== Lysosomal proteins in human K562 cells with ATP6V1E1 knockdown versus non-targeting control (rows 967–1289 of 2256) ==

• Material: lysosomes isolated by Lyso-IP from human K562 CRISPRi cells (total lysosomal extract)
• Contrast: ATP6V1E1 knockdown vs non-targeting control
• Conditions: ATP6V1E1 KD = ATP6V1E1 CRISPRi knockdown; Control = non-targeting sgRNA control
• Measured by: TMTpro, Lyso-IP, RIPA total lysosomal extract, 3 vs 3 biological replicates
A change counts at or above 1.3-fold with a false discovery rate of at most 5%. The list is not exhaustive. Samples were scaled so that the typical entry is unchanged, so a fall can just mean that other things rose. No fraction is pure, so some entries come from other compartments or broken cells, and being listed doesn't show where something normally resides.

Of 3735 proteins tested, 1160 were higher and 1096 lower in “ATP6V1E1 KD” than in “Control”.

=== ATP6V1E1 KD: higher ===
symbol,accession,name,fold change,consistent replicates
USO1,O60763,General vesicular transport factor p115,1.9x,3/3
HSPA4,P34932,Heat shock 70 kDa protein 4,1.8x,3/3
FCGR2A,P12318,Low affinity immunoglobulin gamma Fc region receptor II-a,1.8x,3/3
SMIM13,P0DJ93,Small integral membrane protein 13,1.8x,3/3
PDCD5,O14737,Programmed cell death protein 5,1.8x,3/3
TMED9,Q9BVK6,Transmembrane emp24 domain-containing protein 9,1.8x,3/3
PSME1,Q06323,Proteasome activator complex subunit 1,1.8x,3/3
CDV3,Q9UKY7,Protein CDV3 homolog,1.8x,3/3
SNX17,Q15036,Sorting nexin-17,1.8x,3/3
CAPNS1,P04632,Calpain small subunit 1,1.8x,3/3
GSS,P48637,Glutathione synthetase,1.8x,3/3
FUT4,P22083,"Alpha-(1,3)-fucosyltransferase 4",1.8x,3/3
MFSD14B,Q5SR56,Hippocampus abundant transcript-like protein 1,1.8x,3/3
GOLT1B,Q9Y3E0,Vesicle transport protein GOT1B,1.8x,3/3
RAB6A,P20340,Ras-related protein Rab-6A,1.8x,3/3
GFPT1,Q06210,Glutamine--fructose-6-phosphate aminotransferase [isomerizing] 1,1.8x,3/3
NSFL1C,Q9UNZ2,NSFL1 cofactor p47,1.8x,3/3
UBQLN2,Q9UHD9,Ubiquilin-2,1.8x,3/3
ANKRD20A12P,Q8NF67,Putative ankyrin repeat domain-containing protein 20A12 pseudogene,1.8x,3/3
RRM1,P23921,Ribonucleoside-diphosphate reductase large subunit,1.8x,3/3
HDDC2,Q7Z4H3,5'-deoxynucleotidase HDDC2,1.8x,3/3
THEM6,Q8WUY1,Protein THEM6,1.8x,3/3
SLC30A10,Q6XR72,Calcium/manganese antiporter SLC30A10,1.8x,3/3
ATP1B3,P54709,Sodium/potassium-transporting ATPase subunit beta-3,1.8x,3/3
KDELR3,O43731,ER lumen protein-retaining receptor 3,1.8x,3/3
SLC43A2,Q8N370,Large neutral amino acids transporter small subunit 4,1.8x,3/3
BLZF1,Q9H2G9,Golgin-45,1.8x,3/3
ACAA1,P09110,"3-ketoacyl-CoA thiolase, peroxisomal",1.8x,3/3
ATP13A3,Q9H7F0,Polyamine-transporting ATPase 13A3,1.8x,3/3
NAF1,Q96HR8,H/ACA ribonucleoprotein complex non-core subunit NAF1,1.8x,3/3
SDCBP,O00560,Syntenin-1,1.8x,3/3
SLC38A1,Q9H2H9,Sodium-coupled neutral amino acid symporter 1,1.8x,3/3
MARCHF8,Q5T0T0,E3 ubiquitin-protein ligase MARCHF8,1.8x,3/3
TPRG1L,Q5T0D9,Tumor protein p63-regulated gene 1-like protein,1.8x,3/3
RABEP1,Q15276,Rab GTPase-binding effector protein 1,1.8x,3/3
ATG9A,Q7Z3C6,Autophagy-related protein 9A,1.8x,3/3
CDCA3,Q99618,Cell division cycle-associated protein 3,1.8x,3/3
STX10,O60499,Syntaxin-10,1.8x,3/3
PTGFRN,Q9P2B2,Prostaglandin F2 receptor negative regulator,1.8x,3/3
SLC7A1,P30825,High affinity cationic amino acid transporter 1,1.8x,3/3
SERINC1,Q9NRX5,Serine incorporator 1,1.8x,3/3
ACVR2B,Q13705,Activin receptor type-2B,1.8x,3/3
ERGIC2,Q96RQ1,Endoplasmic reticulum-Golgi intermediate compartment protein 2,1.8x,3/3
JAG2,Q9Y219,Protein jagged-2,1.8x,3/3
SLC1A5,Q15758,Neutral amino acid transporter B(0),1.8x,3/3
GSK3A,P49840,Glycogen synthase kinase-3 alpha,1.8x,3/3
BCAT1,P54687,"Branched-chain-amino-acid aminotransferase, cytosolic",1.8x,3/3
TBCE,Q15813,Tubulin-specific chaperone E,1.8x,3/3
SAV1,Q9H4B6,Protein salvador homolog 1,1.8x,3/3
CHORDC1,Q9UHD1,Cysteine and histidine-rich domain-containing protein 1,1.8x,3/3
GOLGA5,Q8TBA6,Golgin subfamily A member 5,1.8x,3/3
METAP2,P50579,Methionine aminopeptidase 2,1.8x,3/3
SLC30A7,Q8NEW0,Zinc transporter 7,1.8x,3/3
MVB12A,Q96EY5,Multivesicular body subunit 12A,1.8x,3/3
ACOT7,O00154,Cytosolic acyl coenzyme A thioester hydrolase,1.8x,3/3
SLC3A2,P08195,Amino acid transporter heavy chain SLC3A2,1.8x,3/3
GSTP1,P09211,Glutathione S-transferase P,1.8x,3/3
STIP1,P31948,Stress-induced-phosphoprotein 1,1.8x,3/3
TRIM4,Q9C037,E3 ubiquitin-protein ligase TRIM4,1.8x,3/3
PSMB7,Q99436,Proteasome subunit beta type-7,1.8x,3/3
DAP,P51397,Death-associated protein 1,1.8x,3/3
ITCH,Q96J02,E3 ubiquitin-protein ligase Itchy homolog,1.8x,3/3
PAK2,Q13177,Serine/threonine-protein kinase PAK 2,1.8x,3/3
GALNT5,Q7Z7M9,Polypeptide N-acetylgalactosaminyltransferase 5,1.8x,3/3
TMED7,Q9Y3B3,Transmembrane emp24 domain-containing protein 7,1.8x,3/3
RAB5B,P61020,Ras-related protein Rab-5B,1.8x,3/3
OFD1,O75665,Centriole and centriolar satellite protein OFD1,1.8x,3/3
PSMD10,O75832,26S proteasome non-ATPase regulatory subunit 10,1.8x,3/3
MAGEC1,O60732,Melanoma-associated antigen C1,1.8x,3/3
ORAI1,Q96D31,Calcium release-activated calcium channel protein 1,1.7x,3/3
WARS1,P23381,"Tryptophan--tRNA ligase, cytoplasmic",1.7x,3/3
LHFPL2,Q6ZUX7,LHFPL tetraspan subfamily member 2 protein,1.7x,3/3
CD59,P13987,CD59 glycoprotein,1.7x,3/3
UAP1,Q16222,UDP-N-acetylhexosamine pyrophosphorylase,1.7x,3/3
TMEM97,Q5BJF2,Sigma intracellular receptor 2,1.7x,3/3
IKBKB,O14920,Inhibitor of nuclear factor kappa-B kinase subunit beta,1.7x,3/3
CCNB2,O95067,G2/mitotic-specific cyclin-B2,1.7x,3/3
CHMP2A,O43633,Charged multivesicular body protein 2a,1.7x,3/3
PFKL,P17858,"ATP-dependent 6-phosphofructokinase, liver type",1.7x,3/3
ARHGDIA,P52565,Rho GDP-dissociation inhibitor 1,1.7x,3/3
CCT4,P50991,T-complex protein 1 subunit delta,1.7x,3/3
NME2,P22392,Nucleoside diphosphate kinase B,1.7x,3/3
CYP51A1,Q16850,Lanosterol 14-alpha demethylase,1.7x,3/3
PSMB3,P49720,Proteasome subunit beta type-3,1.7x,3/3
ST13P5,Q8NFI4,Putative protein FAM10A5,1.7x,3/3
VPS37B,Q9H9H4,Vacuolar protein sorting-associated protein 37B,1.7x,3/3
ANXA1,P04083,Annexin A1,1.7x,3/3
SLC7A2,P52569,Cationic amino acid transporter 2,1.7x,3/3
PFDN1,O60925,Prefoldin subunit 1,1.7x,3/3
CHMP2B,Q9UQN3,Charged multivesicular body protein 2b,1.7x,3/3
LGALS3BP,Q08380,Galectin-3-binding protein,1.7x,3/3
GLG1,Q92896,Golgi apparatus protein 1,1.7x,3/3
RABGEF1,Q9UJ41,Rab5 GDP/GTP exchange factor,1.7x,3/3
TVP23C,Q96ET8,Golgi apparatus membrane protein TVP23 homolog C,1.7x,3/3
CTH,P32929,Cystathionine gamma-lyase,1.7x,3/3
SLC12A6,Q9UHW9,Solute carrier family 12 member 6,1.7x,3/3
NME1,P15531,Nucleoside diphosphate kinase A,1.7x,3/3
SH3BGRL,O75368,Adapter SH3BGRL,1.7x,3/3
UBE2K,P61086,Ubiquitin-conjugating enzyme E2 K,1.7x,3/3
RAP1GDS1,P52306,Rap1 GTPase-GDP dissociation stimulator 1,1.7x,3/3
APEH,P13798,Acylamino-acid-releasing enzyme,1.7x,3/3
GLO1,Q04760,Lactoylglutathione lyase,1.7x,3/3
DNAH5,Q8TE73,Dynein axonemal heavy chain 5,1.7x,3/3
ADK,P55263,Adenosine kinase,1.7x,3/3
ZDHHC17,Q8IUH5,Palmitoyltransferase ZDHHC17,1.7x,3/3
VPS37C,A5D8V6,Vacuolar protein sorting-associated protein 37C,1.7x,3/3
BICD2,Q8TD16,Protein bicaudal D homolog 2,1.7x,3/3
LSR,Q86X29,Lipolysis-stimulated lipoprotein receptor,1.7x,3/3
CCT7,Q99832,T-complex protein 1 subunit eta,1.7x,3/3
GGCT,O75223,Gamma-glutamylcyclotransferase,1.7x,3/3
SNX12,Q9UMY4,Sorting nexin-12,1.7x,3/3
TMEM209,Q96SK2,Transmembrane protein 209,1.7x,3/3
ACYP1,P07311,Acylphosphatase-1,1.7x,3/3
PODXL2,Q9NZ53,Podocalyxin-like protein 2,1.7x,3/3
GSN,P06396,Gelsolin,1.7x,3/3
RER1,O15258,Protein RER1,1.7x,3/3
LRSAM1,Q6UWE0,E3 ubiquitin-protein ligase LRSAM1,1.7x,3/3
WWP1,Q9H0M0,NEDD4-like E3 ubiquitin-protein ligase WWP1,1.7x,3/3
PANK4,Q9NVE7,4'-phosphopantetheine phosphatase,1.7x,3/3
CALU,O43852,Calumenin,1.7x,3/3
PNP,P00491,Purine nucleoside phosphorylase,1.7x,3/3
PRDX1,Q06830,Peroxiredoxin-1,1.7x,3/3
MAPRE1,Q15691,Microtubule-associated protein RP/EB family member 1,1.7x,3/3
NAP1L1,P55209,Nucleosome assembly protein 1-like 1,1.7x,3/3
ENTPD4,Q9Y227,Ectonucleoside triphosphate diphosphohydrolase 4,1.7x,3/3
SLC30A6,Q6NXT4,Zinc transporter 6,1.7x,3/3
RHEB,Q15382,GTP-binding protein Rheb,1.7x,3/3
PEBP1,P30086,Phosphatidylethanolamine-binding protein 1,1.7x,3/3
AHNAK,Q09666,Neuroblast differentiation-associated protein AHNAK,1.7x,3/3
ATRN,O75882,Attractin,1.7x,3/3
PRDX6,P30041,Peroxiredoxin-6,1.7x,3/3
ATXN10,Q9UBB4,Ataxin-10,1.7x,3/3
SH3GL1,Q99961,Endophilin-A2,1.7x,3/3
TSG101,Q99816,Tumor susceptibility gene 101 protein,1.7x,3/3
PRMT5,O14744,Protein arginine N-methyltransferase 5,1.7x,3/3
PDLIM5,Q96HC4,PDZ and LIM domain protein 5,1.7x,3/3
SLC9A6,Q92581,Sodium/hydrogen exchanger 6,1.7x,3/3
PITPNA,Q00169,Phosphatidylinositol transfer protein alpha isoform,1.7x,3/3
ST13,P50502,Hsc70-interacting protein,1.7x,3/3
NDC1,Q9BTX1,Nucleoporin NDC1,1.7x,3/3
GLOD4,Q9HC38,Glyoxalase domain-containing protein 4,1.7x,3/3
CD2AP,Q9Y5K6,CD2-associated protein,1.7x,3/3
MAN1A2,O60476,"Mannosyl-oligosaccharide 1,2-alpha-mannosidase IB",1.7x,3/3
POMGNT1,Q8WZA1,"Protein O-linked-mannose beta-1,2-N-acetylglucosaminyltransferase 1",1.7x,3/3
ATIC,P31939,Bifunctional purine biosynthesis protein ATIC,1.7x,3/3
WDR44,Q5JSH3,WD repeat-containing protein 44,1.7x,3/3
NCR3LG1,Q68D85,Natural cytotoxicity triggering receptor 3 ligand 1,1.7x,3/3
CD58,P19256,Lymphocyte function-associated antigen 3,1.7x,3/3
ZFYVE16,Q7Z3T8,Zinc finger FYVE domain-containing protein 16,1.7x,3/3
SPTLC1,O15269,Serine palmitoyltransferase 1,1.7x,3/3
SERPINB9,P50453,Serpin B9,1.7x,3/3
GSK3B,P49841,Glycogen synthase kinase-3 beta,1.7x,3/3
PPP2R2A,P63151,Serine/threonine-protein phosphatase 2A 55 kDa regulatory subunit B alpha isoform,1.7x,3/3
VBP1,P61758,Prefoldin subunit 3,1.7x,3/3
UFD1,Q92890,Ubiquitin recognition factor in ER-associated degradation protein 1,1.7x,3/3
ADH5,P11766,Alcohol dehydrogenase class-3,1.7x,3/3
MGAT4B,Q9UQ53,"Alpha-1,3-mannosyl-glycoprotein 4-beta-N-acetylglucosaminyltransferase B",1.7x,3/3
CHMP4A,Q9BY43,Charged multivesicular body protein 4a,1.7x,3/3
TEX2,Q8IWB9,Testis-expressed protein 2,1.7x,3/3
NCDN,Q9UBB6,Neurochondrin,1.7x,3/3
GGA2,Q9UJY4,ADP-ribosylation factor-binding protein GGA2,1.7x,3/3

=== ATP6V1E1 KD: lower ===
gene,protein id,name,fold change,consistent replicates
ISY1,Q9ULR0,Pre-mRNA-splicing factor ISY1 homolog,2.1x,3/3
TRA2B,P62995,Transformer-2 protein homolog beta,2.1x,3/3
EXOSC6,Q5RKV6,Exosome complex component MTR3,2.1x,3/3
PRPF19,Q9UMS4,Pre-mRNA-processing factor 19,2.1x,3/3
KIF2C,Q99661,Kinesin-like protein KIF2C,2.1x,3/3
SPECC1L,Q69YQ0,Cytospin-A,2.1x,3/3
APEX1,P27695,DNA repair nuclease/redox regulator APEX1,2.1x,3/3
WDR5,P61964,WD repeat-containing protein 5,2.1x,3/3
AIFM2,Q9BRQ8,Ferroptosis suppressor protein 1,2x,3/3
WDR18,Q9BV38,WD repeat-containing protein 18,2x,3/3
LAMP1,P11279,Lysosome-associated membrane glycoprotein 1,2x,3/3
PTBP1,P26599,Polypyrimidine tract-binding protein 1,2x,3/3
ABCC10,Q5T3U5,ATP-binding cassette sub-family C member 10,2x,3/3
MARK3,P27448,MAP/microtubule affinity-regulating kinase 3,2x,3/3
OSTM1,Q86WC4,Osteopetrosis-associated transmembrane protein 1,2x,3/3
HTATSF1,O43719,17S U2 SnRNP complex component HTATSF1,2x,3/3
AURKB,Q96GD4,Aurora kinase B,2x,3/3
CDCA8,Q53HL2,Borealin,2x,3/3
TXNIP,Q9H3M7,Thioredoxin-interacting protein,2x,3/3
SF3A3,Q12874,Splicing factor 3A subunit 3,2x,3/3
NISCH,Q9Y2I1,Nischarin,2x,3/3
RRAGB,Q5VZM2,Ras-related GTP-binding protein B,2x,3/3
DDX55,Q8NHQ9,ATP-dependent RNA helicase DDX55,2x,3/3
SPTB,P11277,"Spectrin beta chain, erythrocytic",2x,3/3
STK11IP,Q8N1F8,Serine/threonine-protein kinase 11-interacting protein,2x,3/3
GTPBP4,Q9BZE4,GTP-binding protein 4,2x,3/3
EXOC7,Q9UPT5,Exocyst complex component 7,2x,3/3
RUFY3,Q7L099,Protein RUFY3,2x,3/3
ZC3H11A,O75152,Zinc finger CCCH domain-containing protein 11A,2x,3/3
PRPF4,O43172,U4/U6 small nuclear ribonucleoprotein Prp4,2x,3/3
VRK1,Q99986,Serine/threonine-protein kinase VRK1,2x,3/3
FEN1,P39748,Flap endonuclease 1,2x,3/3
SEPTIN11,Q9NVA2,Septin-11,2x,3/3
SF3B1,O75533,Splicing factor 3B subunit 1,2x,3/3
TMEM175,Q9BSA9,Endosomal/lysosomal proton channel TMEM175,2x,3/3
CIRBP,Q14011,Cold-inducible RNA-binding protein,2x,3/3
RNMT,O43148,mRNA cap guanine-N(7) methyltransferase,2x,3/3
NOL10,Q9BSC4,Nucleolar protein 10,2x,3/3
NPM1,P06748,Nucleophosmin,2x,3/3
KIF14,Q15058,Kinesin-like protein KIF14,2x,3/3
DDX39A,O00148,ATP-dependent RNA helicase DDX39A,2x,3/3
P2RX4,Q99571,P2X purinoceptor 4,2x,3/3
RNF138,Q8WVD3,E3 ubiquitin-protein ligase RNF138,2x,3/3
NOP58,Q9Y2X3,Nucleolar protein 58,2x,3/3
RBBP4,Q09028,Histone-binding protein RBBP4,2x,3/3
SLC38A9,Q8NBW4,Neutral amino acid transporter 9,2x,3/3
ROCK2,O75116,Rho-associated protein kinase 2,2x,3/3
TUBE1,Q9UJT0,Tubulin epsilon chain,2x,3/3
HNRNPF,P52597,Heterogeneous nuclear ribonucleoprotein F,2x,3/3
SNIP1,Q8TAD8,Smad nuclear-interacting protein 1,2x,3/3
STARD3,Q14849,StAR-related lipid transfer protein 3,2x,3/3
LAMTOR3,Q9UHA4,Ragulator complex protein LAMTOR3,2x,3/3
SRSF3,P84103,Serine/arginine-rich splicing factor 3,2x,3/3
SNRPD3,P62318,Small nuclear ribonucleoprotein Sm D3,2x,3/3
CCDC8,Q9H0W5,Coiled-coil domain-containing protein 8,2x,3/3
NOP56,O00567,Nucleolar protein 56,2x,3/3
SF3B6,Q9Y3B4,Splicing factor 3B subunit 6,2x,3/3
CCDC86,Q9H6F5,Coiled-coil domain-containing protein 86,2x,3/3
TMEM268,Q5VZI3,Transmembrane protein 268,2x,3/3
RBBP6,Q7Z6E9,E3 ubiquitin-protein ligase RBBP6,2x,3/3
PIP4P2,Q8N4L2,"Type 2 phosphatidylinositol 4,5-bisphosphate 4-phosphatase",2x,3/3
SNU13,P55769,NHP2-like protein 1,2x,3/3
CORO1C,Q9ULV4,Coronin-1C,2x,3/3
DCAF13,Q9NV06,DDB1- and CUL4-associated factor 13,1.9x,3/3
SEH1L,Q96EE3,Nucleoporin SEH1,1.9x,3/3
BORCS7,Q96B45,BLOC-1-related complex subunit 7,1.9x,3/3
RBM4,Q9BWF3,RNA-binding protein 4,1.9x,3/3
DEF8,Q6ZN54,Differentially expressed in FDCP 8 homolog,1.9x,3/3
LAMP2,P13473,Lysosome-associated membrane glycoprotein 2,1.9x,3/3
FBLL1,A6NHQ2,RNA 2'-O-methyltransferase FBLL1,1.9x,3/3
VIRMA,Q69YN4,Protein virilizer homolog,1.9x,3/3
ANP32B,Q92688,Acidic leucine-rich nuclear phosphoprotein 32 family member B,1.9x,3/3
RBM12B,Q8IXT5,RNA-binding protein 12B,1.9x,3/3
ITSN2,Q9NZM3,Intersectin-2,1.9x,3/3
DDX49,Q9Y6V7,Probable ATP-dependent RNA helicase DDX49,1.9x,3/3
DMD,P11532,Dystrophin,1.9x,3/3
RBM23,Q86U06,Probable RNA-binding protein 23,1.9x,3/3
ALKBH2,Q6NS38,DNA oxidative demethylase ALKBH2,1.9x,3/3
TRIM28,Q13263,Transcription intermediary factor 1-beta,1.9x,3/3
KXD1,Q9BQD3,KxDL motif-containing protein 1,1.9x,3/3
DEPDC1B,Q8WUY9,DEP domain-containing protein 1B,1.9x,3/3
LIMA1,Q9UHB6,LIM domain and actin-binding protein 1,1.9x,3/3
TARDBP,Q13148,TAR DNA-binding protein 43,1.9x,3/3
THYN1,Q9P016,Thymocyte nuclear protein 1,1.9x,3/3
PHF14,O94880,PHD finger protein 14,1.9x,3/3
HP1BP3,Q5SSJ5,Heterochromatin protein 1-binding protein 3,1.9x,3/3
SNRPB,P14678,Small nuclear ribonucleoprotein-associated proteins B and B',1.9x,3/3
KIF23,Q02241,Kinesin-like protein KIF23,1.9x,3/3
DDX27,Q96GQ7,Probable ATP-dependent RNA helicase DDX27,1.9x,3/3
TAOK3,Q9H2K8,Serine/threonine-protein kinase TAO3,1.9x,3/3
GCC2,Q8IWJ2,GRIP and coiled-coil domain-containing protein 2,1.9x,3/3
MEPCE,Q7L2J0,7SK snRNA methylphosphate capping enzyme,1.9x,3/3
APH1A,Q96BI3,Gamma-secretase subunit APH-1A,1.9x,3/3
UTP14A,Q9BVJ6,U3 small nucleolar RNA-associated protein 14 homolog A,1.9x,3/3
NHLRC3,Q5JS37,NHL repeat-containing protein 3,1.9x,3/3
SLC18B1,Q6NT16,MFS-type transporter SLC18B1,1.9x,3/3
CCNY,Q8ND76,Cyclin-Y,1.9x,3/3
SF3B3,Q15393,Splicing factor 3B subunit 3,1.9x,3/3
SPNS1,Q9H2V7,Protein spinster homolog 1,1.9x,3/3
SLC15A4,Q8N697,Solute carrier family 15 member 4,1.9x,3/3
CPSF7,Q8N684,Cleavage and polyadenylation specificity factor subunit 7,1.9x,3/3
CDC5L,Q99459,Cell division cycle 5-like protein,1.9x,3/3
PAK1IP1,Q9NWT1,p21-activated protein kinase-interacting protein 1,1.9x,3/3
MORF4L1,Q9UBU8,Mortality factor 4-like protein 1,1.9x,3/3
U2AF1,Q01081,Splicing factor U2AF 35 kDa subunit,1.9x,3/3
MELK,Q14680,Maternal embryonic leucine zipper kinase,1.9x,3/3
RCL1,Q9Y2P8,RNA 3'-terminal phosphate cyclase-like protein,1.9x,3/3
BLOC1S1,P78537,Biogenesis of lysosome-related organelles complex 1 subunit 1,1.9x,3/3
MLST8,Q9BVC4,Target of rapamycin complex subunit LST8,1.9x,3/3
ANP32E,Q9BTT0,Acidic leucine-rich nuclear phosphoprotein 32 family member E,1.9x,3/3
PTGES2,Q9H7Z7,Prostaglandin E synthase 2,1.9x,3/3
GTF2H3,Q13889,General transcription factor IIH subunit 3,1.9x,3/3
NOLC1,Q14978,Nucleolar and coiled-body phosphoprotein 1,1.9x,3/3
WDR43,Q15061,WD repeat-containing protein 43,1.9x,3/3
CBX5,P45973,Chromobox protein homolog 5,1.9x,3/3
NXF1,Q9UBU9,Nuclear RNA export factor 1,1.9x,3/3
ANLN,Q9NQW6,Anillin,1.9x,3/3
SNAP23,O00161,Synaptosomal-associated protein 23,1.9x,3/3
MARCKS,P29966,Myristoylated alanine-rich C-kinase substrate,1.8x,3/3
TRMT2A,Q8IZ69,tRNA (uracil-5-)-methyltransferase homolog A,1.8x,3/3
FLNC,Q14315,Filamin-C,1.8x,3/3
SPECC1,Q5M775,Cytospin-B,1.8x,3/3
SEPTIN8,Q92599,Septin-8,1.8x,3/3
MTOR,P42345,Serine/threonine-protein kinase mTOR,1.8x,3/3
LAMTOR2,Q9Y2Q5,Ragulator complex protein LAMTOR2,1.8x,3/3
TRIP10,Q15642,Cdc42-interacting protein 4,1.8x,3/3
SUB1,P53999,Activated RNA polymerase II transcriptional coactivator p15,1.8x,3/3
RNF13,O43567,E3 ubiquitin-protein ligase RNF13,1.8x,3/3
PWP1,Q13610,Periodic tryptophan protein 1 homolog,1.8x,3/3
RPTOR,Q8N122,Regulatory-associated protein of mTOR,1.8x,3/3
DKC1,O60832,H/ACA ribonucleoprotein complex subunit DKC1,1.8x,3/3
CDC42BPB,Q9Y5S2,Serine/threonine-protein kinase MRCK beta,1.8x,3/3
DST,Q03001,Dystonin,1.8x,3/3
RMDN1,Q96DB5,Regulator of microtubule dynamics protein 1,1.8x,3/3
SPTBN2,O15020,"Spectrin beta chain, non-erythrocytic 2",1.8x,3/3
TPD52L1,Q16890,Tumor protein D53,1.8x,3/3
RAP2A,P10114,Ras-related protein Rap-2a,1.8x,3/3
PDS5A,Q29RF7,Sister chromatid cohesion protein PDS5 homolog A,1.8x,3/3
RRP1,P56182,Ribosomal RNA processing protein 1 homolog A,1.8x,3/3
NFKB2,Q00653,Nuclear factor NF-kappa-B p100 subunit,1.8x,3/3
UPF3A,Q9H1J1,Regulator of nonsense transcripts 3A,1.8x,3/3
PHF6,Q8IWS0,PHD finger protein 6,1.8x,3/3
SMPD1,P17405,Sphingomyelin phosphodiesterase,1.8x,3/3
IMP3,Q9NV31,U3 small nucleolar ribonucleoprotein protein IMP3,1.8x,3/3
MAP4K4,O95819,Mitogen-activated protein kinase kinase kinase kinase 4,1.8x,3/3
SDHB,P21912,"Succinate dehydrogenase [ubiquinone] iron-sulfur subunit, mitochondrial",1.8x,3/3
SNAPIN,O95295,SNARE-associated protein Snapin,1.8x,3/3
NUCKS1,Q9H1E3,Nuclear ubiquitous casein and cyclin-dependent kinase substrate 1,1.8x,3/3
DDX52,Q9Y2R4,Probable ATP-dependent RNA helicase DDX52,1.8x,3/3
AP2M1,Q96CW1,AP-2 complex subunit mu,1.8x,3/3
IK,Q13123,Protein Red,1.8x,3/3
FBXO6,Q9NRD1,F-box only protein 6,1.8x,3/3
PCYT1A,P49585,Choline-phosphate cytidylyltransferase A,1.8x,3/3
GDAP2,Q9NXN4,Ganglioside-induced differentiation-associated protein 2,1.8x,3/3
PSPC1,Q8WXF1,Paraspeckle component 1,1.8x,3/3
BLOC1S2,Q6QNY1,Biogenesis of lysosome-related organelles complex 1 subunit 2,1.8x,3/3
BUB3,O43684,Mitotic checkpoint protein BUB3,1.8x,3/3
CCNK,O75909,Cyclin-K,1.8x,3/3
TJP2,Q9UDY2,Tight junction protein 2,1.8x,3/3
PCMT1,P22061,Protein-L-isoaspartate(D-aspartate) O-methyltransferase,1.8x,3/3
OBSL1,O75147,Obscurin-like protein 1,1.8x,3/3
WDR20,Q8TBZ3,WD repeat-containing protein 20,1.8x,3/3